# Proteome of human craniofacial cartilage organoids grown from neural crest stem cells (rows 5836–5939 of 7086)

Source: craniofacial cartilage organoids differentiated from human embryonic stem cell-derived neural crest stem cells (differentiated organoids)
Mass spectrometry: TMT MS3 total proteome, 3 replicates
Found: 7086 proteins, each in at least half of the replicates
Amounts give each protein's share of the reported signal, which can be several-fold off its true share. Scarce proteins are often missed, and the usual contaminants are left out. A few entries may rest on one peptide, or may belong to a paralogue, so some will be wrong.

{"Rank": 5836, "Gene name": "RAB27B", "Protein": "Ras-related protein Rab-27B", "Abundance (ppm)": 13, "Seen in": "3/3"}
{"Rank": 5837, "Gene name": "ABHD4", "Protein": "(Lyso)-N-acylphosphatidylethanolamine lipase", "Abundance (ppm)": 13, "Seen in": "3/3"}
{"Rank": 5838, "Gene name": "TSEN2", "Protein": "tRNA-splicing endonuclease subunit Sen2", "Abundance (ppm)": 13, "Seen in": "3/3"}
{"Rank": 5839, "Gene name": "AKR1C1", "Protein": "Aldo-keto reductase family 1 member C1", "Abundance (ppm)": 13, "Seen in": "3/3"}
{"Rank": 5840, "Gene name": "LXN", "Protein": "Latexin", "Abundance (ppm)": 13, "Seen in": "3/3"}
{"Rank": 5841, "Gene name": "PIK3CA", "Protein": "Phosphatidylinositol 4,5-bisphosphate 3-kinase catalytic subunit alpha isoform", "Abundance (ppm)": 13, "Seen in": "3/3"}
{"Rank": 5842, "Gene name": "PRR11", "Protein": "Proline-rich protein 11", "Abundance (ppm)": 13, "Seen in": "3/3"}
{"Rank": 5843, "Gene name": "GTF2H3", "Protein": "General transcription factor IIH subunit 3", "Abundance (ppm)": 13, "Seen in": "3/3"}
{"Rank": 5844, "Gene name": "FITM2", "Protein": "Acyl-coenzyme A diphosphatase FITM2", "Abundance (ppm)": 13, "Seen in": "3/3"}
{"Rank": 5845, "Gene name": "BCDIN3D", "Protein": "RNA 5'-monophosphate methyltransferase", "Abundance (ppm)": 13, "Seen in": "3/3"}
{"Rank": 5846, "Gene name": "KIAA1191", "Protein": "Putative monooxygenase p33MONOX", "Abundance (ppm)": 13, "Seen in": "3/3"}
{"Rank": 5847, "Gene name": "TMEM260", "Protein": "Protein O-mannosyl-transferase TMEM260", "Abundance (ppm)": 13, "Seen in": "3/3"}
{"Rank": 5848, "Gene name": "SLC43A3", "Protein": "Equilibrative nucleobase transporter 1", "Abundance (ppm)": 13, "Seen in": "3/3"}
{"Rank": 5849, "Gene name": "ANTKMT", "Protein": "Adenine nucleotide translocase lysine N-methyltransferase", "Abundance (ppm)": 13, "Seen in": "3/3"}
{"Rank": 5850, "Gene name": "SPIN2A", "Protein": "Spindlin-2A", "Abundance (ppm)": 13, "Seen in": "3/3"}
{"Rank": 5851, "Gene name": "TYW5", "Protein": "tRNA wybutosine-synthesizing protein 5", "Abundance (ppm)": 13, "Seen in": "3/3"}
{"Rank": 5852, "Gene name": "MUS81", "Protein": "Structure-specific endonuclease subunit MUS81", "Abundance (ppm)": 13, "Seen in": "3/3"}
{"Rank": 5853, "Gene name": "GDA", "Protein": "Guanine deaminase", "Abundance (ppm)": 13, "Seen in": "2/3"}
{"Rank": 5854, "Gene name": "SFRP4", "Protein": "Secreted frizzled-related protein 4", "Abundance (ppm)": 13, "Seen in": "3/3"}
{"Rank": 5855, "Gene name": "PCDHB8", "Protein": "Protocadherin beta-8", "Abundance (ppm)": 13, "Seen in": "3/3"}
{"Rank": 5856, "Gene name": "SHKBP1", "Protein": "SH3KBP1-binding protein 1", "Abundance (ppm)": 13, "Seen in": "3/3"}
{"Rank": 5857, "Gene name": "TBC1D22B", "Protein": "TBC1 domain family member 22B", "Abundance (ppm)": 13, "Seen in": "3/3"}
{"Rank": 5858, "Gene name": "STARD5", "Protein": "StAR-related lipid transfer protein 5", "Abundance (ppm)": 13, "Seen in": "3/3"}
{"Rank": 5859, "Gene name": "METTL25B", "Protein": "Methyltransferase-like protein 25B", "Abundance (ppm)": 13, "Seen in": "3/3"}
{"Rank": 5860, "Gene name": "NDUFAF8", "Protein": "NADH dehydrogenase [ubiquinone] 1 alpha subcomplex assembly factor 8", "Abundance (ppm)": 12, "Seen in": "3/3"}
{"Rank": 5861, "Gene name": "ATP5F1EP2", "Protein": "ATP synthase subunit epsilon-like protein, mitochondrial", "Abundance (ppm)": 12, "Seen in": "3/3"}
{"Rank": 5862, "Gene name": "YPEL5", "Protein": "Protein yippee-like 5", "Abundance (ppm)": 12, "Seen in": "3/3"}
{"Rank": 5863, "Gene name": "ENDOG", "Protein": "Endonuclease G, mitochondrial", "Abundance (ppm)": 12, "Seen in": "3/3"}
{"Rank": 5864, "Gene name": "ING5", "Protein": "Inhibitor of growth protein 5", "Abundance (ppm)": 12, "Seen in": "3/3"}
{"Rank": 5865, "Gene name": "GABBR1", "Protein": "Gamma-aminobutyric acid type B receptor subunit 1", "Abundance (ppm)": 12, "Seen in": "3/3"}
{"Rank": 5866, "Gene name": "CAPN15", "Protein": "Calpain-15", "Abundance (ppm)": 12, "Seen in": "3/3"}
{"Rank": 5867, "Gene name": "ABCC5", "Protein": "ATP-binding cassette sub-family C member 5", "Abundance (ppm)": 12, "Seen in": "3/3"}
{"Rank": 5868, "Gene name": "TTC9B", "Protein": "Tetratricopeptide repeat protein 9B", "Abundance (ppm)": 12, "Seen in": "3/3"}
{"Rank": 5869, "Gene name": "SOX5", "Protein": "Transcription factor SOX-5", "Abundance (ppm)": 12, "Seen in": "3/3"}
{"Rank": 5870, "Gene name": "NOTCH2", "Protein": "Neurogenic locus notch homolog protein 2", "Abundance (ppm)": 12, "Seen in": "3/3"}
{"Rank": 5871, "Gene name": "AURKA", "Protein": "Aurora kinase A", "Abundance (ppm)": 12, "Seen in": "3/3"}
{"Rank": 5872, "Gene name": "POLR3H", "Protein": "DNA-directed RNA polymerase III subunit RPC8", "Abundance (ppm)": 12, "Seen in": "3/3"}
{"Rank": 5873, "Gene name": "PKIG", "Protein": "cAMP-dependent protein kinase inhibitor gamma", "Abundance (ppm)": 12, "Seen in": "3/3"}
{"Rank": 5874, "Gene name": "EIF2AK1", "Protein": "Eukaryotic translation initiation factor 2-alpha kinase 1", "Abundance (ppm)": 12, "Seen in": "3/3"}
{"Rank": 5875, "Gene name": "CDC7", "Protein": "Cell division cycle 7-related protein kinase", "Abundance (ppm)": 12, "Seen in": "3/3"}
{"Rank": 5876, "Gene name": "MOCS2", "Protein": "Molybdopterin synthase catalytic subunit", "Abundance (ppm)": 12, "Seen in": "3/3"}
{"Rank": 5877, "Gene name": "CEP192", "Protein": "Centrosomal protein of 192 kDa", "Abundance (ppm)": 12, "Seen in": "3/3"}
{"Rank": 5878, "Gene name": "CENPQ", "Protein": "Centromere protein Q", "Abundance (ppm)": 12, "Seen in": "3/3"}
{"Rank": 5879, "Gene name": "PPP1R3D", "Protein": "Protein phosphatase 1 regulatory subunit 3D", "Abundance (ppm)": 12, "Seen in": "3/3"}
{"Rank": 5880, "Gene name": "BAG4", "Protein": "BAG family molecular chaperone regulator 4", "Abundance (ppm)": 12, "Seen in": "3/3"}
{"Rank": 5881, "Gene name": "CR2", "Protein": "Complement receptor type 2", "Abundance (ppm)": 12, "Seen in": "3/3"}
{"Rank": 5882, "Gene name": "SVBP", "Protein": "Small vasohibin-binding protein", "Abundance (ppm)": 12, "Seen in": "3/3"}
{"Rank": 5883, "Gene name": "SEL1L3", "Protein": "Protein sel-1 homolog 3", "Abundance (ppm)": 12, "Seen in": "3/3"}
{"Rank": 5884, "Gene name": "TIMM23", "Protein": "Mitochondrial import inner membrane translocase subunit Tim23", "Abundance (ppm)": 12, "Seen in": "3/3"}
{"Rank": 5885, "Gene name": "HYAL2", "Protein": "Hyaluronidase-2", "Abundance (ppm)": 12, "Seen in": "3/3"}
{"Rank": 5886, "Gene name": "DENND4A", "Protein": "C-myc promoter-binding protein", "Abundance (ppm)": 12, "Seen in": "3/3"}
{"Rank": 5887, "Gene name": "PHLDB2", "Protein": "Pleckstrin homology-like domain family B member 2", "Abundance (ppm)": 12, "Seen in": "3/3"}
{"Rank": 5888, "Gene name": "FBXO11", "Protein": "F-box only protein 11", "Abundance (ppm)": 12, "Seen in": "3/3"}
{"Rank": 5889, "Gene name": "PHLDA1", "Protein": "Pleckstrin homology-like domain family A member 1", "Abundance (ppm)": 12, "Seen in": "3/3"}
{"Rank": 5890, "Gene name": "USP33", "Protein": "Ubiquitin carboxyl-terminal hydrolase 33", "Abundance (ppm)": 12, "Seen in": "3/3"}
{"Rank": 5891, "Gene name": "STRA6", "Protein": "Receptor for retinol uptake STRA6", "Abundance (ppm)": 12, "Seen in": "3/3"}
{"Rank": 5892, "Gene name": "RNF113A", "Protein": "E3 ubiquitin-protein ligase RNF113A", "Abundance (ppm)": 12, "Seen in": "3/3"}
{"Rank": 5893, "Gene name": "OSCP1", "Protein": "Protein OSCP1", "Abundance (ppm)": 12, "Seen in": "3/3"}
{"Rank": 5894, "Gene name": "ZNF146", "Protein": "Zinc finger protein OZF", "Abundance (ppm)": 12, "Seen in": "3/3"}
{"Rank": 5895, "Gene name": "ARHGAP39", "Protein": "Rho GTPase-activating protein 39", "Abundance (ppm)": 12, "Seen in": "3/3"}
{"Rank": 5896, "Gene name": "RECK", "Protein": "Reversion-inducing cysteine-rich protein with Kazal motifs", "Abundance (ppm)": 12, "Seen in": "3/3"}
{"Rank": 5897, "Gene name": "NADSYN1", "Protein": "Glutamine-dependent NAD(+) synthetase", "Abundance (ppm)": 12, "Seen in": "3/3"}
{"Rank": 5898, "Gene name": "KAT2B", "Protein": "Histone acetyltransferase KAT2B", "Abundance (ppm)": 12, "Seen in": "3/3"}
{"Rank": 5899, "Gene name": "PPP1R14C", "Protein": "Protein phosphatase 1 regulatory subunit 14C", "Abundance (ppm)": 12, "Seen in": "3/3"}
{"Rank": 5900, "Gene name": "ESRRA", "Protein": "Steroid hormone receptor ERR1", "Abundance (ppm)": 12, "Seen in": "3/3"}
{"Rank": 5901, "Gene name": "LINGO1", "Protein": "Leucine-rich repeat and immunoglobulin-like domain-containing nogo receptor-interacting protein 1", "Abundance (ppm)": 12, "Seen in": "3/3"}
{"Rank": 5902, "Gene name": "SERAC1", "Protein": "Protein SERAC1", "Abundance (ppm)": 12, "Seen in": "3/3"}
{"Rank": 5903, "Gene name": "PHKA1", "Protein": "Phosphorylase b kinase regulatory subunit alpha, skeletal muscle isoform", "Abundance (ppm)": 12, "Seen in": "3/3"}
{"Rank": 5904, "Gene name": "FNDC1", "Protein": "Fibronectin type III domain-containing protein 1", "Abundance (ppm)": 12, "Seen in": "3/3"}
{"Rank": 5905, "Gene name": "KIFC3", "Protein": "Kinesin-like protein KIFC3", "Abundance (ppm)": 12, "Seen in": "3/3"}
{"Rank": 5906, "Gene name": "B4GALNT4", "Protein": "N-acetyl-beta-glucosaminyl-glycoprotein 4-beta-N-acetylgalactosaminyltransferase 1", "Abundance (ppm)": 12, "Seen in": "3/3"}
{"Rank": 5907, "Gene name": "SIRT6", "Protein": "NAD-dependent protein deacylase sirtuin-6", "Abundance (ppm)": 12, "Seen in": "3/3"}
{"Rank": 5908, "Gene name": "NR2F6", "Protein": "Nuclear receptor subfamily 2 group F member 6", "Abundance (ppm)": 12, "Seen in": "3/3"}
{"Rank": 5909, "Gene name": "MED27", "Protein": "Mediator of RNA polymerase II transcription subunit 27", "Abundance (ppm)": 12, "Seen in": "3/3"}
{"Rank": 5910, "Gene name": "ELOVL1", "Protein": "Very long chain fatty acid elongase 1", "Abundance (ppm)": 12, "Seen in": "3/3"}
{"Rank": 5911, "Gene name": "PPP1R3E", "Protein": "Protein phosphatase 1 regulatory subunit 3E", "Abundance (ppm)": 12, "Seen in": "3/3"}
{"Rank": 5912, "Gene name": "NSMCE2", "Protein": "E3 SUMO-protein ligase NSE2", "Abundance (ppm)": 12, "Seen in": "3/3"}
{"Rank": 5913, "Gene name": "BBS1", "Protein": "BBSome complex member BBS1", "Abundance (ppm)": 12, "Seen in": "3/3"}
{"Rank": 5914, "Gene name": "ERCC4", "Protein": "DNA repair endonuclease XPF", "Abundance (ppm)": 12, "Seen in": "3/3"}
{"Rank": 5915, "Gene name": "CLEC11A", "Protein": "C-type lectin domain family 11 member A", "Abundance (ppm)": 12, "Seen in": "3/3"}
{"Rank": 5916, "Gene name": "ADGRA2", "Protein": "Adhesion G protein-coupled receptor A2", "Abundance (ppm)": 12, "Seen in": "3/3"}
{"Rank": 5917, "Gene name": "CA5B", "Protein": "Carbonic anhydrase 5B, mitochondrial", "Abundance (ppm)": 12, "Seen in": "3/3"}
{"Rank": 5918, "Gene name": "TMEM128", "Protein": "Transmembrane protein 128", "Abundance (ppm)": 12, "Seen in": "3/3"}
{"Rank": 5919, "Gene name": "SLC32A1", "Protein": "Vesicular inhibitory amino acid transporter", "Abundance (ppm)": 12, "Seen in": "3/3"}
{"Rank": 5920, "Gene name": "NDUFA3", "Protein": "NADH dehydrogenase [ubiquinone] 1 alpha subcomplex subunit 3", "Abundance (ppm)": 12, "Seen in": "3/3"}
{"Rank": 5921, "Gene name": "NECTIN3", "Protein": "Nectin-3", "Abundance (ppm)": 12, "Seen in": "3/3"}
{"Rank": 5922, "Gene name": "KBTBD7", "Protein": "Kelch repeat and BTB domain-containing protein 7", "Abundance (ppm)": 12, "Seen in": "3/3"}
{"Rank": 5923, "Gene name": "ACOT8", "Protein": "Acyl-coenzyme A thioesterase 8", "Abundance (ppm)": 12, "Seen in": "3/3"}
{"Rank": 5924, "Gene name": "CACNA1C", "Protein": "Voltage-dependent L-type calcium channel subunit alpha-1C", "Abundance (ppm)": 12, "Seen in": "3/3"}
{"Rank": 5925, "Gene name": "ARMCX4", "Protein": "Armadillo repeat-containing X-linked protein 4", "Abundance (ppm)": 12, "Seen in": "3/3"}
{"Rank": 5926, "Gene name": "PPP1R12B", "Protein": "Protein phosphatase 1 regulatory subunit 12B", "Abundance (ppm)": 12, "Seen in": "3/3"}
{"Rank": 5927, "Gene name": "TTL", "Protein": "Tubulin--tyrosine ligase", "Abundance (ppm)": 12, "Seen in": "3/3"}
{"Rank": 5928, "Gene name": "MKRN1", "Protein": "E3 ubiquitin-protein ligase makorin-1", "Abundance (ppm)": 12, "Seen in": "3/3"}
{"Rank": 5929, "Gene name": "CDC26", "Protein": "Anaphase-promoting complex subunit CDC26", "Abundance (ppm)": 12, "Seen in": "3/3"}
{"Rank": 5930, "Gene name": "MTERF4", "Protein": "Transcription termination factor 4, mitochondrial", "Abundance (ppm)": 12, "Seen in": "3/3"}
{"Rank": 5931, "Gene name": "ID1", "Protein": "DNA-binding protein inhibitor ID-1", "Abundance (ppm)": 12, "Seen in": "3/3"}
{"Rank": 5932, "Gene name": "LCMT2", "Protein": "tRNA wybutosine-synthesizing protein 4", "Abundance (ppm)": 12, "Seen in": "3/3"}
{"Rank": 5933, "Gene name": "FAM171A1", "Protein": "Protein FAM171A1", "Abundance (ppm)": 12, "Seen in": "3/3"}
{"Rank": 5934, "Gene name": "GABPB2", "Protein": "GA-binding protein subunit beta-2", "Abundance (ppm)": 12, "Seen in": "3/3"}
{"Rank": 5935, "Gene name": "TATDN3", "Protein": "Deoxyribonuclease TATDN3", "Abundance (ppm)": 12, "Seen in": "3/3"}
{"Rank": 5936, "Gene name": "POLR1F", "Protein": "DNA-directed RNA polymerase I subunit RPA43", "Abundance (ppm)": 12, "Seen in": "3/3"}
{"Rank": 5937, "Gene name": "MFF", "Protein": "Mitochondrial fission factor", "Abundance (ppm)": 12, "Seen in": "3/3"}
{"Rank": 5938, "Gene name": "MT-ND4", "Protein": "NADH-ubiquinone oxidoreductase chain 4", "Abundance (ppm)": 12, "Seen in": "3/3"}
{"Rank": 5939, "Gene name": "PFKFB3", "Protein": "6-phosphofructo-2-kinase/fructose-2,6-bisphosphatase 3", "Abundance (ppm)": 12, "Seen in": "3/3"}